Proteins co-purifying with FLAG-tagged VRN1 from crosslinked nuclei of Arabidopsis thaliana seedlings (transgenic line #37)

VRN1 is a non-sequence-specific DNA-binding protein of the plant B3 family, and it is required for cold to switch off the flowering repressor gene FLC epigenetically through Polycomb silencing. In this experiment, vrn1-4 mutant seedlings with an active FRIGIDA allele were complemented with VRN1-3xFLAG under the native VRN1 promoter (independent line #37). The seedlings were grown for ten days at 22 °C, crosslinked with formaldehyde and used to purify nuclei, from which VRN1 was immunoprecipitated with anti-FLAG antibody. The control was the same anti-FLAG immunoprecipitation from plants lacking the transgene.

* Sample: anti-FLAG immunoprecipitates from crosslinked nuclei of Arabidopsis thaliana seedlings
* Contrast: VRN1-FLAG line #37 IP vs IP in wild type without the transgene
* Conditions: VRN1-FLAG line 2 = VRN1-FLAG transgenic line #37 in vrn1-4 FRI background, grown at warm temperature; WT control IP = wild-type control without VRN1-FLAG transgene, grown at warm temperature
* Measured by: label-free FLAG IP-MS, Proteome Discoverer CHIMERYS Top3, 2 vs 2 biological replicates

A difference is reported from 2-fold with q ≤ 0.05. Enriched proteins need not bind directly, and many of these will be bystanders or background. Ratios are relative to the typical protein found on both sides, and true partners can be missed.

Of 2594 proteins compared, 137 were enriched.

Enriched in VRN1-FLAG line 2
Gene,Accession,Description,Fold change,Same direction in
VRN1-flag,VRN1-flag,,180x,2/2
RRP5,F4J8K6,rRNA biogenesis protein RRP5,33x,2/2
AT5G64420.1,AT5G64420.1,DNA polymerase V family,27x,2/2
SWA2,F4IDC2,Protein SLOW WALKER 2,25x,2/2
PPAN,Q9ASU7,Peter Pan-like protein,24x,2/2
NOC3,F4IDJ0,Nucleolar complex-associated protein 3,24x,2/2
At5g05210,AT5G05210,Surfeit locus protein 6,19x,2/2
PWP2,Q8VYZ5,Periodic tryptophan protein 2,19x,2/2
TOZ,Q9LFE2,Protein TORMOZ EMBRYO DEFECTIVE,18x,2/2
At2g21440,AT2G21440,RNA-binding (RRM/RBD/RNP motifs) family protein,17x,2/2
RUB1,Q9SHE7,Ubiquitin-NEDD8-like protein RUB1,17x,2/2
At3g58660,AT3G58660,Ribosomal protein L1p/L10e family,17x,2/2
HDA15,Q8GXJ1,Histone deacetylase 15,16x,2/2
HDT3,Q9LZR5,Histone deacetylase HDT3,15x,2/2
CRWN1,F4HRT5,Protein CROWDED NUCLEI 1,14x,2/2
NOP2A,Q9FG73,25S rRNA (cytosine-C(5))-methyltransferase NOP2A,14x,2/2
RH57,Q84TG1,DEAD-box ATP-dependent RNA helicase 57,14x,2/2
RPL7A,Q9SAI5,Large ribosomal subunit protein uL30z,13x,2/2
AT1G48620.1,AT1G48620.1,high mobility group A5,13x,2/2
At5g30495,AT5G30495,Fcf2 pre-rRNA processing protein,12x,2/2
MSRB6,Q8GWF4,Peptide methionine sulfoxide reductase B6,12x,2/2
BOP1,F4IH25,Ribosome biogenesis protein BOP1 homolog,12x,2/2
RH13,Q93Y39,DEAD-box ATP-dependent RNA helicase 13,11x,2/2
At3g03140,AT3G03140,Tudor/PWWP/MBT superfamily protein,11x,2/2
ROS3,Q9FGT1,Protein REPRESSOR OF SILENCING 3,11x,2/2
At1g23280,AT1G23280,MAK16 protein-related,10x,2/2
APUM24,Q9LRZ3,Pumilio homolog 24,10x,2/2
NOC2,Q9ZPV5,Nucleolar complex-associated protein 2,9.8x,2/2
SMC1,Q6Q1P4,Structural maintenance of chromosomes protein 1,9.7x,2/2
ARID5,Q0WNR6,AT-rich interactive domain-containing protein 5,9.5x,2/2
At2g37990,Q9SH88,Ribosome biogenesis regulatory protein homolog,9.5x,2/2
NOC4,F4IMH3,Protein NUCLEOLAR COMPLEX ASSOCIATED 4,9.2x,2/2
At3g24080,AT3G24080,KRR1 family protein,9.1x,2/2
At1g06760,P26568,Histone H1.1,9.1x,2/2
At4g25730,AT4G25730,FtsJ-like methyltransferase family protein,8.8x,2/2
At1g56110,AT1G56110,homolog of nucleolar protein NOP56,8.8x,2/2
At2g30620,P26569,Histone H1.2,8.8x,2/2
ARID3,Q940Y3,AT-rich interactive domain-containing protein 3,8.7x,2/2
CRWN4,Q9FLH0,Protein CROWDED NUCLEI 4,8.6x,2/2
NOP2B,Q8VYM6,26S rRNA (cytosine-C(5))-methyltransferase NOP2B,8.6x,2/2
At4g04940,AT4G04940,transducin family protein / WD-40 repeat family protein,8.6x,2/2
At3g21540,AT3G21540,transducin family protein / WD-40 repeat family protein,8.4x,2/2
AT5G41020.1,AT5G41020.1,myb family transcription factor,8.2x,2/2
At1g07840,AT1G07840,Sas10/Utp3/C1D family,7.9x,2/2
AT5G38720.1,AT5G38720.1,unknown protein,7.9x,2/2
RH16,Q9SW44,DEAD-box ATP-dependent RNA helicase 16,7.9x,2/2
AHL19,Q9SR17,AT-hook motif nuclear-localized protein 19,7.8x,2/2
ECR,Q9M2U2,Very-long-chain enoyl-CoA reductase,7.8x,2/2
AT5G48240.3,AT5G48240.3,unknown protein,7.8x,2/2
At4g28450,AT4G28450,nucleotide binding,7.8x,2/2
RH17,Q7XJN0,DEAD-box ATP-dependent RNA helicase 17,7.7x,2/2
At1g21200,AT1G21200,sequence-specific DNA binding transcription factors,7.6x,2/2
At5g20600,AT5G20600,FUNCTIONS IN: molecular_function unknown,7.6x,2/2
NRPA2,F4I366,DNA-directed RNA polymerase I subunit 2,7.6x,2/2
SUVR5,O64827,Histone-lysine N-methyltransferase SUVR5,7.4x,2/2
At4g28200,AT4G28200,FUNCTIONS IN: molecular_function unknown,7.4x,2/2
At5g04600,AT5G04600,RNA-binding (RRM/RBD/RNP motifs) family protein,7.3x,2/2
At3g01160,AT3G01160,FUNCTIONS IN: molecular_function unknown,7x,2/2
AT3G58110.1,AT3G58110.1,unknown protein,6.8x,2/2
NUA,A4GSN8,Nuclear-pore anchor,6.6x,2/2
At3g04930,Q9CAV7,Probable transcription factor At3g04930,6.6x,2/2
At4g23540,AT4G23540,ARM repeat superfamily protein,6.6x,2/2
TPR2,Q9LRZ0,Topless-related protein 2,6.6x,2/2
PBA1,Q8LD27,Proteasome subunit beta type-6,6.5x,2/2
At3g22220,AT3G22220,hAT transposon superfamily,6.4x,2/2
AT1G60850.2,AT1G60850.2,DNA-directed RNA polymerase family protein,6.4x,2/2
ARP9,Q9LSW2,Actin-related protein 9,6.4x,2/2
GTL1,Q9C882,Trihelix transcription factor GTL1,6.4x,2/2
OBE2,Q9LUB7,Protein OBERON 2,6.4x,2/2
At5g15750,AT5G15750,Alpha-L RNA-binding motif/Ribosomal protein S4 family protein,6.3x,2/2
NRPA1,Q9SVY0,DNA-directed RNA polymerase I subunit 1,6.3x,2/2
XRN2,Q9FQ02,5'-3' exoribonuclease 2,6.3x,2/2
NOP5-1,O04658,Probable nucleolar protein 5-1,6.3x,2/2
SDN3,Q8RXK2,Small RNA degrading nuclease 3,6.2x,2/2
THAL,Q8L3P4,Protein THALLO,6.2x,2/2
NOP5-2,Q9MAB3,Probable nucleolar protein 5-2,6.1x,2/2
At1g06020,Q9LNE4,Probable fructokinase-3,5.9x,2/2
WRKY40,Q9SAH7,Probable WRKY transcription factor 40,5.9x,2/2
RPN1A,Q9SIV2,26S proteasome non-ATPase regulatory subunit 2 homolog A,5.9x,2/2
FIP2,O23550,Protein FIP2,5.9x,2/2
BRIX1-2,Q9C928,Ribosome biogenesis protein BRX1 homolog 2,5.8x,2/2
SWA1,O82266,Protein SLOW WALKER 1,5.8x,2/2
DF1,Q9C6K3,Trihelix transcription factor DF1,5.7x,2/2
CBF5,Q9LD90,H/ACA ribonucleoprotein complex subunit 4,5.7x,2/2
GT-2,Q39117,Trihelix transcription factor GT-2,5.6x,2/2
At1g14930,AT1G14930,Polyketide cyclase/dehydrase and lipid transport superfamily protein,5.6x,2/2
At5g61330,AT5G61330,rRNA processing protein-related,5.6x,2/2
INO80,Q8RXS6,Chromatin-remodeling ATPase INO80,5.5x,2/2
At3g23620,Q9LUG5,Ribosome production factor 2 homolog,5.5x,2/2
PES,Q9LYK7,Pescadillo homolog,5.5x,2/2
At5g39080,AT5G39080,HXXXD-type acyl-transferase family protein,5.4x,2/2
At3g45830,AT3G45830,unknown protein,5.3x,2/2
At5g11240,AT5G11240,transducin family protein / WD-40 repeat family protein,5.3x,2/2
MLP28,Q9SSK9,MLP-like protein 28,5.3x,2/2
At3g06530,Q9C8Z4,Uncharacterized protein At3g06530,5.3x,2/2
MPP10,Q9FJY5,M phase phosphoprotein 10,5.2x,2/2
AHL15,Q9M2S3,AT-hook motif nuclear-localized protein 15,5.2x,2/2
ENY,Q9LVQ7,Zinc finger protein ENHYDROUS,5.1x,2/2
At1g58025,AT1G58025,DNA-binding bromodomain-containing protein,5x,2/2
AT5G46840.1,AT5G46840.1,RNA-binding (RRM/RBD/RNP motifs) family protein,4.9x,2/2
At1g63810,AT1G63810,Nucleolar protein,4.8x,2/2
PCN,Q8RXU6,WD repeat-containing protein PCN,4.8x,2/2
At3g52100,AT3G52100,RING/FYVE/PHD-type zinc finger family protein,4.7x,2/2
JMJ24,F4HZD1,E3 ubiquitin-protein ligase JMJ24,4.6x,2/2
PDP3,Q9FNE4,PWWP domain-containing protein 3,4.3x,2/2
At4g01560,AT4G01560,Ribosomal RNA processing Brix domain protein,4.2x,2/2
At1g61730,Q9SYA9,Probable transcription factor At1g61730,4.2x,2/2
RH51,Q9LIH9,DEAD-box ATP-dependent RNA helicase 51,4.2x,2/2
ZHD4,Q9M9S0,Zinc-finger homeodomain protein 4,4.1x,2/2
At5g67630,AT5G67630,P-loop containing nucleoside triphosphate hydrolases superfamily protein,4.1x,2/2
At3g13940,AT3G13940,DNA binding,4.1x,2/2
DEGP9,Q9FL12,Protease Do-like 9,4.1x,2/2
GATA28,Q8H1G0,GATA transcription factor 28,4.1x,2/2
ENAP1,Q8VZI9,Trihelix transcription factor ENAP1,4x,2/2
PARP3,Q9FK91,Protein ADP-ribosyltransferase PARP3,3.9x,2/2
AT4G15020.2,AT4G15020.2,hAT transposon superfamily,3.8x,2/2
HDT1,Q9FVE6,Histone deacetylase HDT1,3.8x,2/2
ARID4,Q6NQ79,AT-rich interactive domain-containing protein 4,3.7x,2/2
TPL,Q94AI7,Protein TOPLESS,3.7x,2/2
At1g63780,AT1G63780,Ribosomal RNA processing Brix domain protein,3.6x,2/2
At1g50920,Q9C6I8,Nucleolar GTP-binding protein 1,3.4x,2/2
CBP60C,C0SV51,Calmodulin-binding protein 60 C,3.3x,2/2
RH28,Q9ZRZ8,DEAD-box ATP-dependent RNA helicase 28,3.3x,2/2
PUX7,Q94JZ8,Plant UBX domain-containing protein 7,3.3x,2/2
CBP60B,Q9FKL6,Calmodulin-binding protein 60 B,3.3x,2/2
At3g03920,Q8VZT0,Putative H/ACA ribonucleoprotein complex subunit 1-like protein 1,3.2x,2/2
MLP34,Q9SSK7,MLP-like protein 34,3.2x,2/2
At3g18860,AT3G18860,transducin family protein / WD-40 repeat family protein,3.1x,2/2
At1g65030,AT1G65030,Transducin/WD40 repeat-like superfamily protein,3x,2/2
FIB2,Q94AH9,rRNA 2'-O-methyltransferase fibrillarin 2,3x,2/2
JAL11,Q5XF82,Jacalin-related lectin 11,3x,2/2
At5g14050,Q9FMU5,U3 small nucleolar RNA-associated protein 18 homolog,2.8x,2/2
HAT,Q9M2N5,Zinc finger BED domain-containing protein DAYSLEEPER,2.8x,2/2
At4g24270,AT4G24270,EMBRYO DEFECTIVE 140,2.8x,2/2
CHR11,Q8RWY3,ISWI chromatin-remodeling complex ATPase CHR11,2.6x,2/2
RPP3B,Q9LVC9,Large ribosomal subunit protein P3y,2.4x,2/2
At1g09310,AT1G09310,"Protein of unknown function, DUF538",2.4x,2/2

Nucleolar ribosome-biogenesis proteins dominate the enriched set, including RRP5, PWP2, NOC2, NOC3, BOP1 and TORMOZ. Chromatin proteins are also recovered, among them the histone deacetylases HDA15, HDT1 and HDT3, the nuclear lamina protein CROWDED NUCLEI 1, the cohesin subunit SMC1, HMGA5 and REPRESSOR OF SILENCING 3. Crosslinking before the pull-down means that some of these proteins may be captured as chromatin neighbours rather than as direct partners of VRN1.